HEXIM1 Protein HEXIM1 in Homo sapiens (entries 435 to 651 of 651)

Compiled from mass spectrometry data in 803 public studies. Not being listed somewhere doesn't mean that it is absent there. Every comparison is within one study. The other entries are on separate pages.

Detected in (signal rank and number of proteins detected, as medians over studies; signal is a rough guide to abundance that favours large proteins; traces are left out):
HCCLM3 cells | no. 3600 of 5800 (1 study)
NCI-H929 cells | no. 4400 of 8500 (1 study)
bladder cancer cell lines | no. 3300 of 4900 (1 study)
DKFZ-BT66 cells | no. 3600 of 5700 (1 study)
medulloblastoma tumor | no. 4300 of 8300 (1 study)
vertebra | no. 3600 of 5700 (1 study)
exocrine pancreas parenchyma | no. 3700 of 5900 (1 study)
HFF-1 cells | no. 4100 of 7200 (2 studies, 2900 to 5200)
HFFF2 cells | no. 4000 of 6700 (1 study)
kidney tubulointerstitium | no. 4000 of 6800 (1 study)
endothelial colony forming cells | no. 4500 of 8300 (1 study)
TIG-3 cells | no. 4000 of 6700 (1 study)
transplanted colon organoids | no. 4100 of 6700 (1 study)
iPSC-derived astrocytes (Homo sapiens with JC polyomavirus) | no. 4300 of 7600 (1 study)
SKM-1 cells | no. 3900 of 6000 (1 study)
KCNR cells | no. 4700 of 8700 (1 study)
SW1463 cells | no. 4600 of 8600 (1 study)
AsPC-1 cells | no. 4100 of 6700 (1 study)
AML cells | no. 4000 of 6300 (2 studies, 3600 to 4400)
monocyte-derived macrophages | no. 3900 of 5800 (3 studies, 3500 to 4400)
pelvis | no. 3800 of 5400 (1 study)
intestinal organoid monolayers (Homo sapiens with microbial community) | no. 4100 of 6300 (1 study)
tumor | no. 4000 of 6200 (1 study)
cholangiocytes | no. 4400 of 7500 (1 study)
fibroblasts (Homo sapiens with Murine respirovirus) | no. 4400 of 7300 (1 study)
Ewing sarcoma xenograft tumors (Homo sapiens with Mus musculus) | no. 3800 of 5600 (1 study)
iPSC-derived astrocytes | no. 4300 of 6900 (2 studies, 3900 to 4700)
head and neck squamous cell carcinoma tumor | no. 5000 of 9200 (1 study)
RS4;11 cells | no. 4000 of 5800 (1 study)
patient-derived tumoroids | no. 4300 of 6600 (1 study)
SEM cells | no. 4700 of 8100 (1 study)
NCI-H1568 cells | no. 4500 of 7200 (1 study)
glioblastoma cells | no. 5000 of 8700 (2 studies, 3800 to 6100)
HaCaT cells (Homo sapiens with Human alphaherpesvirus 1) | no. 4300 of 6600 (1 study)
CD4+ T cells | no. 4800 of 7700 (1 study)
jejunal enteroids | no. 4500 of 6700 (1 study)
skin tumor | no. 4500 of 6500 (1 study)
THP-1 macrophages (Homo sapiens with Vaccinia virus) | no. 4700 of 7200 (1 study)
prostate cancer organoids | no. 4700 of 7100 (1 study)
CD34+ hematopoietic stem/progenitor cells | no. 4700 of 7000 (1 study)
HUVEC | no. 5200 of 8500 (3 studies, 3400 to 6200)
kidney endothelial cells | no. 5200 of 8500 (1 study)
cardiac endothelial cells | no. 5300 of 8400 (1 study)
blood outgrowth endothelial cells | no. 5300 of 8300 (1 study)
prefrontal cortex | no. 5400 of 8500 (1 study)
aortic endothelial cells | no. 5500 of 8600 (1 study)
OCI-Ly1 cells | no. 5300 of 7900 (1 study)
brain endothelial cells | no. 5500 of 8500 (1 study)
liver endothelial cells | no. 5600 of 8400 (1 study)
colorectal tumor | no. 6000 of 10000 (1 study)
lung endothelial cells | no. 5600 of 8500 (1 study)
iPSC-derived dopaminergic neurons | no. 5800 of 8800 (1 study)
iPSC-derived macrophages | no. 6100 of 9100 (1 study)

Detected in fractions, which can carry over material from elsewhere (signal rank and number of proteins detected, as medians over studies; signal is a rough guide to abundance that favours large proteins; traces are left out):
HCT116 cells, nucleoli | no. 280 of 970 (1 study)
U2OS cells, nucleus | no. 560 of 3100 (1 study)
HCT116 cells, cytoplasm | no. 650 of 3200 (1 study)
WI-26 fibroblasts, culture medium | no. 530 of 2000 (1 study)
SW480 cells, culture medium | no. 1000 of 5100 (1 study)
MDA-MB-231 cells, cytosol | no. 930 of 4200 (1 study)
LS1034 cells, culture medium | no. 1100 of 5700 (1 study)
BEAS-2B cells, cytoplasm | no. 900 of 3800 (1 study)
BLaER1 cells, chromatin | no. 1200 of 4800 (1 study)
colorectal cancer cell lines, culture medium | no. 1100 of 4100 (1 study)
Huh7 cells, cytoplasm | no. 1500 of 5700 (1 study)
MDA-MB-231 cells, nucleus | no. 1400 of 4600 (1 study)

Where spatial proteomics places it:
nucleus | NCI-H1568 cells, NCI-H1975 cells, NCI-H2009 cells, NCI-H727 cells, U2OS cells, HEK293 cells, SGBS preadipocytes, CFBE41o- cells
nucleosol | HCC827 cells, MCF7 cells, NCI-H322 cells

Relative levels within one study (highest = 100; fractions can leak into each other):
HCC1143 cells 100, T47D cells 85, HCC38 cells 80, CAL-51 cells 66, down to MDA-MB-157 cells 46
HCC1937 cells 100, MDA-MB-453 cells 74, SUM185PE cells 63, BT-549 cells 60, down to HCC1599 cells 43
RKO cells 100, induced pluripotent stem cells 53, HT-29 cells 23
embryoid bodies 100, embryonic stem cells 48, foreskin fibroblasts 48
Caki-1 cells 100, ACHN cells 63, A-498 cells 33, Caki-2 cells 32
OCI-AML2 cells 100, Kasumi-1 cells 99, SET-2 cells 94, THP-1 cells 92, down to RS4;11 cells 33
SK-MEL-3 cells 100, A375 cells 86, SH-4 cells 77, G-361 cells 66, down to RPMI-7951 cells 37
ALL-PO cells 100, RPMI-8402 cells 90, HPB-ALL cells 80, P12-ICHIKAWA cells 74, down to KARPAS-45 cells 38
Hep3B cells 100, HepG2 cells 90, HuH-1 cells 83, Huh7 cells 81, down to SNU-387 cells 41
NCI-H2030 cells 100, LPS141 cells 63, A431 cells 61, SK-MEL-2 cells 61, down to Jurkat cells 40
colorectal cancer cell lines culture medium 100, lung cancer cell lines culture medium 92, pancreatic cancer cell lines culture medium 69, cancer-associated fibroblasts culture medium 54
MIA PaCa-2 cells 100, SW1990 cells 100, PANC-1 cells 95, Panc 10.05 cells 48, down to AsPC-1 cells 28
Hep3B cells 100, HepG2 cells 90, PH5CH-LTm cells 85, HuH-1 cells 84, down to SNU-387 cells 40
NCI-H23 cells culture medium 100, NCI-H1437 cells culture medium 35, NCI-H1975 cells culture medium 19
SK-OV-3 cells 100, CaOV3 cells 95, JHOC-5 cells 84, OVSAHO cells 78, down to ES-2 cells 34
fractions of neural stem cells: cytosol 100, whole 93, nucleus 38
K562 cells 100, MOLM-16 cells 67, NOMO-1 cells 46
fractions of MDA-MB-231 cells: large extracellular vesicles 100, small extracellular vesicles 42, blebbisomes 35, motile vesicles 15

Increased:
human A549 cells | NS1 G184R vs NS1 G184 virus (F103/M106 background) | 2.9x (n=6)
human A549 cells | NS1 G184R vs NS1 G184 virus (dsRNA-binding mutant, F103/M106 background) | 2.1x (n=6)
primary human brain astrocytes cultured from healthy cortical tissue | SARS-CoV-2 infection vs mock | 1.3x (n=3)
primary human brain astrocytes cultured from healthy cortical tissue | HIV-1 and SARS-CoV-2 co-infection vs mock | 1.5x (n=3)
primary B cells isolated from human peripheral blood and cultured | EBV infection (4 days) vs uninfected | 1.3x (n=3)
chromatin fraction of human BLaER1 cells | 24 h after induction vs uninduced, both DMSO vehicle | 4.2x (n=3)
human CRL-1620 brain cancer cells | Plasmax vs DMEM culture medium | quantified only in Plasmax (n=3)
human CRL-1620 brain cancer cells | Plasmax vs EMEM culture medium | quantified only in Plasmax (n=3)
embryoid bodies differentiated from human HS980 embryonic stem cells vs human HS980 embryonic stem cells | embryoid body differentiation vs undifferentiated stem cells | 2.1x (n=3)
human HCT116 colorectal cancer cells | CSC-enriched spheroids in serum-free 3D culture vs adherent parental cells in serum-containing medium | 1.8x (n=3)
human FreeStyle 293-F (HEK293) suspension cells | AAV5 triple transfection (72 h) vs mock transfection | 1.9x (n=3)
human HEK293 wild-type cells | hypoxia (1% O2, 1 week) vs normoxia (21% O2) | 2x (n=3)
human HEK293T cells | chronic heat stress 39 °C for 4 days vs 37 °C, Hsp90α knockout | 1.5x (n=3)
human HFFF-TERT telomerase-immortalised foreskin fibroblasts | MVA infection with cytosine arabinoside (18 h) vs mock-infected | 1.5x (n=2)
human HL-60 clone 15 cells | sodium butyrate (0.5 mM, 5 days) vs undifferentiated | 1.6x (n=4)
human HL-60 clone 15 cells | sodium butyrate plus IL-5 (5 days) vs undifferentiated | 1.5x (n=4)
human imBMEP-A immortalized bone marrow erythroid progenitor cells | day 7 vs day 0 of differentiation | 4.9x (n=8)
H9 human embryonic stem cells differentiating into induced neurons by NGN2 induction | day 1 vs day 0 of neuronal differentiation | 1.5x (n=2)
H9 human embryonic stem cells differentiating into induced neurons by NGN2 induction | day 2 vs day 0 of neuronal differentiation | 1.6x (n=2)
H9 human embryonic stem cells differentiating into induced neurons by NGN2 induction | day 4 vs day 0 of neuronal differentiation | 1.4x (n=2)
laser-microdissected inner epidermis (excluding stratum corneum) of human skin biopsies | lesional vs non-lesional skin of psoriasis patients | 1.8x (n=8)
human Ff-I01 iPSCs differentiated into hepatocyte-like cells in 2D culture | day 4 of differentiation vs day 0 iPSCs | 1.3x (n=2)
human K562 cells with SNORD91A gene inactivated | PMA vs untreated, in SNORD91A-inactivated cells | 1.6x (n=4)
immortalized human KM155C25 skeletal muscle satellite cells | differentiation day 1 (24 h) vs proliferating myoblasts (day -1) | 1.4x (n=3)
immortalized human KM155C25 skeletal muscle satellite cells | differentiation day 2 (48 h) vs proliferating myoblasts (day -1) | 1.5x (n=3)
lung tissue of non-small cell lung cancer patients | lung tumor vs normal tumor-adjacent tissue | 1.6x (n=25)
soluble nuclear fraction of human MB135 myoblasts with inducible PABPN1 Ala16 | doxycycline-induced expanded PABPN1 (Ala16) vs vehicle | 1.5x (n=3)
human MCF-7 breast cancer cells FACS-sorted from 3D spheroids | co-culture with neural progenitor cells vs spheroids alone | 1.3x (n=4)
human MDA-MB-231 breast cancer cells vs human MCF-10A breast epithelial cells | MDA-MB-231 triple-negative breast cancer cells vs non-tumorigenic MCF-10A cells | 2.3x (n=9)
human PaTu-8988T pancreatic cancer cells | 5 uM brequinar (24 h) vs DMSO | 1.4x (n=3)
human RPE1 cells arrested in G1 with palbociclib | palbociclib alone (enlarged) vs palbociclib plus Torin1 for 6 days | 1.4x (n=3)
human SEM B-cell acute lymphoblastic leukemia cells carrying an auxin-inducible degron on CTCF | CTCF degradation by IAA (24 h) vs untreated | 1.4x (n=3)
human SEM B-cell acute lymphoblastic leukemia cells carrying an auxin-inducible degron on CTCF | CTCF degradation by IAA (48 h) vs untreated | 1.4x (n=3)
human SK-N-BE2 neuroblastoma cells | VZV infection (48 h) vs uninfected | 1.9x (n=12)
human naive pluripotent stem cells differentiated in 2D culture toward trophectoderm | 2% DMSO vs N2B27 medium without DMSO | 1.8x

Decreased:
human 22Rv1 prostate cancer cells vs human RWPE-1 benign prostate epithelial cells | 22Rv1 prostate cancer cells vs benign RWPE-1 cells, both in MEM | 1.6x (n=3)
human ASC/TERT1 adipose-derived mesenchymal stem cells carrying an empty vector | osteogenic induction for 14 days vs growth medium (day 0), mock control cells | 2x (n=3)
human BxPC-3 pancreatic ductal adenocarcinoma cells | RS-35d (20 µM, 24 h) vs DMSO vehicle | 2.1x (n=3)
10-week cortical organoids differentiated from human induced pluripotent stem cells vs human induced pluripotent stem cells (UCLiOO017-A-1 line) | cortical organoids (IDMA medium) vs undifferentiated iPSCs | 4.4x (n=3)
10-week cortical organoids differentiated from human induced pluripotent stem cells vs human induced pluripotent stem cells (UCLiOO017-A-1 line) | cortical organoids (BrainPhys medium) vs undifferentiated iPSCs | 13x (n=3)
human neocortex-derived neuroepithelial stem cell cultures | 60 days of differentiation vs undifferentiated stem cells | 1.7x (n=3)
human H1944 lung adenocarcinoma cells grown after hormone deprivation | hydrocortisone (2.75 µM, 48 h) vs vehicle | 1.9x (n=3)
human HCT116 colorectal cancer cells | BRG1 knockout after 8 months vs early time point | 1.3x (n=2)
human HEK293 cells | MRPS27 knockout vs wild type | 2.1x (n=4)
human HEK293T cells | MG132 vs DMSO in cysteine-free medium | 1.7x (n=4)
human induced pluripotent stem cells undergoing hepatogenic differentiation | day 20 of HC3X differentiation vs day 0 undifferentiated | 2.4x (n=4)
hepatic progenitor cells (day 9 of differentiation) derived from human embryonic stem cells | HNF4A SUMO consensus motif mutant (K365R, D367A) vs wild type, at day 9 | 1.6x (n=4)
human HMC3 microglial cells | narciclasine (24 h) vs DMSO | 2x (n=3)
human HMC3 microglial cells | Torin2 (24 h) vs DMSO | 2.7x (n=3)
secreted proteins in serum-free conditioned medium of human HS-5 bone marrow stromal cells | LYN knockout vs wild type | quantified only in LYN WT (n=3)
human hTERT RPE-1 retinal pigment epithelial cells | ionizing radiation-induced senescence vs proliferating cells | 1.6x (n=4)
NP-40-soluble fraction of human IMR90 lung fibroblasts | replicative senescent vs proliferative, both ATP-supplemented | 1.6x (n=4)
human hiPSC-derived Ngn2-induced neurons vs human hiPSCs | Ngn2-induced neurons (18 days) vs hiPSCs | 11x (n=2)
day-12 induced neurons derived from human H9 embryonic stem cells | FAM134A/B/C triple knockout vs wild type | 1.4x (n=3)
day-12 induced neurons derived from human H9 embryonic stem cells | FAM134A/B/C, TEX264 and CCPG1 quintuple knockout vs wild type | 1.4x (n=3)
day-12 induced neurons derived from human H9 embryonic stem cells | ATG12 knockout vs wild type | 2x (n=3)
human iPSC-derived NGN2-induced glial-free excitatory neurons (igNeurons) differentiated from iPSCs | 9 days of differentiation vs undifferentiated iPSCs | 3.2x (n=3)
human iPSC-derived NGN2-induced glial-free excitatory neurons (igNeurons) differentiated from iPSCs | day 40 neurons vs undifferentiated iPSCs | 3.7x (n=3)
human iPSC-derived cells carrying doxycycline-inducible NGN2, cultured feeder-free | day 14 of neuronal induction vs undifferentiated iPSCs | 2x (n=3)
human KOLF2.1J iPSCs differentiated into neurons in culture | day 7 of neuronal differentiation vs undifferentiated iPSCs | 2x (n=5)
human KOLF2.1J iPSCs differentiated into neurons in culture | day 10 of neuronal differentiation vs undifferentiated iPSCs | 2x (n=5)
human KOLF2.1J iPSCs differentiated into neurons in culture | day 14 of neuronal differentiation vs undifferentiated iPSCs | 3x (n=5)
human KOLF2.1J iPSCs differentiated into neurons in culture | day 21 of neuronal differentiation vs undifferentiated iPSCs | 3.6x (n=5)
human KOLF2.1J iPSCs differentiated into neurons in culture | day 28 of neuronal differentiation vs undifferentiated iPSCs | 3.5x (n=5)
human NGN3-inducible iPSC-derived neurons (NGN3m line) differentiated in culture | day 5 vs day 0 of doxycycline-induced NGN3 differentiation | 2.8x (n=3)
human NGN3-inducible iPSC-derived neurons (NGN3m line) differentiated in culture | day 5 vs day 3 of doxycycline-induced NGN3 differentiation | 3.9x (n=3)
human iPSC-derived (KOLF2.1J) neurons differentiated for 21 days | HSV-1 (MOI 0.1, 5 days) vs mock infection | 1.8x (n=3)
human iPSC-derived (KOLF2.1J) neurons differentiated for 21 days | HSV-1 (MOI 1, 5 days) vs mock infection | 2.2x (n=3)
human Ff-I01 iPSCs differentiated into hepatocyte-like cells in 2D culture | day 17 of differentiation vs day 0 iPSCs | 1.9x (n=2)
lysosomes isolated by Lyso-IP from human K562 CRISPRi cells (total lysosomal extract) | ATP6V1E1 knockdown vs non-targeting control | 1.6x (n=3)
human MDA-MB-231 breast cancer cells | palbociclib (7 days) vs DMSO, in serum-containing medium | 2.5x (n=2)
human MDA-MB-231 breast cancer cells | palbociclib (7 days) vs DMSO, serum-free medium for the last 24 h | 2.2x (n=3)
serum-free culture medium of human MDA-MB-231 breast cancer cells | palbociclib (7 days) vs DMSO | 1.6x (n=3)
human MDA-MB-231 triple-negative breast cancer cells | radioresistant vs parental (radiosensitive) | 2.2x (n=3)
human MOLM-14 acute myeloid leukemia cells | 100 nM crenolanib vs DMSO control | 1.3x (n=3)
human OVCAR3 ovarian cancer cells | wheldone (1 µM, 24 h) vs DMSO | 1.5x (n=3)
laser-microdissected cells from formalin-fixed prostate tissue of a patient with signet ring cell carcinoma | signet ring carcinoma cells vs non-cancerous epithelial cells | 1.6x (n=3)
human ReNcell neural stem cells differentiated into neurons | day 3 vs day 0 of neuronal induction, 2D culture | 1.5x (n=2)
human ReNcell neural stem cells differentiated into neurons | day 8 vs day 0 of neuronal induction, 2D culture | 1.8x (n=2)
human ReNcell neural stem cells differentiated into neurons | day 18 vs day 0 of neuronal induction, 2D culture | 2.1x (n=2)
human ReNcell neural stem cells differentiated into neurons | day 3 vs day 0 of neuronal induction, 3D culture | 1.3x (n=2); this study has 2 more such comparisons
in vitro differentiated human SGBS adipocytes | 10 µM TBBPA vs DMSO (4 days) | 2.1x (n=4)
in vitro differentiated human SGBS adipocytes | 10 µM TCBPA vs DMSO (4 days) | 2x (n=4)
in vitro differentiated human SGBS adipocytes | 10 µM TBBPA vs DMSO (8 days) | 3.8x (n=4)
in vitro differentiated human SGBS adipocytes | 10 µM TCBPA vs DMSO (8 days) | 3.5x (n=4)
human U-2 OS osteosarcoma cells | CPSF6 knockdown vs non-silencing control, both at 32 °C | 1.7x (n=4)
human WI-38 fibroblast cells | aging vs control | 2x

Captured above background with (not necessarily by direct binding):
anti-HA pull-downs from human A549 cells expressing HA-tagged viral proteins | HA-SARS-CoV ORF9b pull-down vs control pull-down | 3x (n=4)
biotinylated RNA pull-downs from human aortic smooth muscle cell lysate | NUDT6 lncRNA pull-down vs control RNA pull-down | 4.4x (n=6)
BioID streptavidin pull-downs of BirA*-ARGLU1 from human Flp-In T-REx 293 cells vs streptavidin pull-downs of BirA* control from human Flp-In T-REx 293 cells | BirA*-ARGLU1 pull-down vs BirA* alone, both vehicle-treated | quantified only in ARGLU1 vehicle (n=2)
streptavidin BioID pull-downs from human HEK293 T-REx Flp-In cells | BirA*-CAPAM pull-down vs BirA* alone | quantified only in CAPAM bait (n=3)
streptavidin pull-downs of biotinylated proteins from human HEK293 Flp-In T-REx cells expressing FLAG-TurboID constructs | full-length RNPS1-TurboID vs NLS-TurboID control | quantified only in RNPS1 full-length (n=4)
streptavidin pull-downs of biotinylated proteins from human HEK293 Flp-In T-REx cells expressing Myc-UltraID constructs | full-length RNPS1-UltraID vs NLS-UltraID control | quantified only in RNPS1 full-length (n=4)
streptavidin pull-downs from human HEK293 cells | EHMT2-BirA*Flag pull-down vs BirA*Flag alone | 6x (n=3)
streptavidin pull-downs from human HEK293 cells | BirA*Flag-tLT330 pull-down vs BirA*Flag alone | 3.9x (n=3)
anti-ADAR1 pull-downs from human Flp-In T-REx 293 cells vs anti-IgG pull-downs from human Flp-In T-REx 293 cells | anti-ADAR1 IP vs IgG IP | quantified only in ADAR1 IP (n=6)
endogenous immunopurifications from human HEK293A cells | YAP1 antibody IP in parental cells vs YAP1 antibody IP in YAP1 knockout cells | quantified only in YAP1 IP (n=3)
human HEK293T cells, nucleus proximity-labeling samples | BmTyr with Cu labeling vs untransfected | quantified only in BmTyr Cu (n=3)
Strep-tag pull-downs from human HEK293T cell lysate with recombinant H1.2 bait vs Strep-tag pull-downs from human HEK293T cell lysate with no bait protein | H1.2 pull-down vs beads only | quantified only in H1.2 wild-type (n=3)
streptavidin pull-downs from human HEK293T cells expressing TurboID, treated with biotin | TurboID-FOXQ1 pull-down vs TurboID alone | quantified only in TurboID-FOXQ1 (n=4)
streptavidin pull-downs from paraformaldehyde-fixed human HEK293T cells expressing lamin A, labelled in trans with scFv-APEX2 | SunTag-lamin A vs untagged lamin A | 2.1x (n=3)
centrosome-bait immunoprecipitates from iPSC-derived human neural stem cells (day 15) | CEP63 pull-down vs no-antibody control, DMSO-treated | quantified only in CEP63 DMSO (n=4)
streptavidin pull-downs of biotinylated proteins from human MRC-5/hTERT lung fibroblasts expressing TurboID fusions | IRF9-TurboID vs TurboID-GFP, both with IFN-α2 for 120 min | quantified only in IRF9 120 min (n=3)
affinity purifications from human OVCAR5 cells | PPP4R3A-Venus vs Venus alone, V5 control cells, untreated | quantified only in V5 R3A (n=3)
BioID proximity-labelled proteins from human T-REx HEK293 cells | NS5 BioID vs negative control | 3.5x (n=4)
streptavidin pull-downs from human U2OS cells expressing myc-BirA* constructs | myc-BirA*-TLE3 proximity labelling vs myc-BirA* alone | 2.4x (n=2)
anti-GFP pull-downs from human U2OS cells | GFP-VPS4a pull-down vs GFP control pull-down | 3x (n=3)
anti-FLAG pull-downs from human U2OS cells overexpressing N-terminally FLAG-tagged constructs | FLAG-MRG15 wild type pull-down vs empty vector, no UV | quantified only in WT no UV (n=2)
anti-FLAG pull-downs from human U2OS cells overexpressing N-terminally FLAG-tagged constructs | FLAG-MRG15 wild type pull-down vs empty vector, 1 h after UV | quantified only in WT UV (n=2)
streptavidin pull-downs from human U2OS Flp-In T-REx cells expressing TurboID fusions, induced with tetracycline for 24 h | TurboID-TAp53β pull-down vs TurboID alone | 10x (n=3)
streptavidin pull-downs from human U2OS Flp-In T-REx cells expressing TurboID fusions, induced with tetracycline for 24 h | TurboID-TAp53γ pull-down vs TurboID alone | 3x (n=3)
streptavidin pull-downs from human U2OS Flp-In T-REx cells expressing TurboID fusions, induced with tetracycline for 24 h | TurboID-Δ133p53α pull-down vs TurboID alone | 8.2x (n=3)
streptavidin pull-downs from human U2OS Flp-In T-REx cells expressing TurboID fusions, induced with tetracycline for 24 h | TurboID-Δ133p53β pull-down vs TurboID alone | 4.5x (n=3)
streptavidin pull-downs from human U2OS Flp-In T-REx cells expressing TurboID fusions, induced with tetracycline for 24 h | TurboID-Δ40p53α pull-down vs TurboID alone | 16x (n=3)
streptavidin pull-downs of biotin-phenol-labeled proteins from human UW228 medulloblastoma cells expressing FRS2 fusions | FRS2-APEX2 pull-down vs FRS2-mNeonGreen no-APEX control, in serum-free medium | 3.6x (n=3)

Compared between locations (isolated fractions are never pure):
Homo sapiens A549 cells | late vs early endosomes, infected without amphotericin B | 2.1x lower (n=3)
Homo sapiens culture medium | CAF secretome vs colorectal cancer cell secretome | 1.7x lower (n=9)
Homo sapiens foreskin fibroblasts | nuclear vs cytoplasmic fraction, mock-infected | 4.3x higher (n=3)
Homo sapiens HEK293F cells | nuclear fraction vs cytoplasmic fraction | 3x higher (n=4)
human HEK293T cells expressing cleavable epitope-tagged REEP5 | microsomes vs cell lysate | 1.3x lower (n=3)
Homo sapiens | HLE cells vs PH5CH hepatocytes | 1.5x lower (n=3)
Homo sapiens | HT-29 cells vs iPSCs | 2.3x lower (n=3)
Homo sapiens | Huh-7 Lunet hepatoma cells vs HEK293 cells | 1.6x lower (n=4)
Homo sapiens | KURAMOCHI vs CAOV3 cells | 1.8x lower (n=6)
human neural stem cells | nucleus vs whole cell input | 2.4x lower (n=4)
human neural stem cells | nucleus vs cytosol | 2.6x lower (n=4)
Homo sapiens | hSYN1::dTomato+ neurons vs SOX2::EGFP+ progenitors at day 90 | 1.4x higher (n=3)
Homo sapiens | PC3 vs 22RV1 cells, both vehicle controls in full medium | 1.9x lower (n=2)
Homo sapiens | RKO cells vs iPSCs | 1.8x higher (n=3)

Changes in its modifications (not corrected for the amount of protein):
S66 phosphorylation (O94992): human A549 cells | HBSS starvation (1 h) vs fed DMEM | 2.1x higher (n=6)
S69 phosphorylation (O94992): human MIA PaCa-2 pancreatic cancer cells | MRTX1257 (24 h) vs DMSO | 3.1x higher (n=4)
S97 and/or S98 phosphorylation (O94992): human 5637 bladder cancer cells | hypoxia and glucose deprivation vs normoxia and glucose-replete | 2x higher (n=3)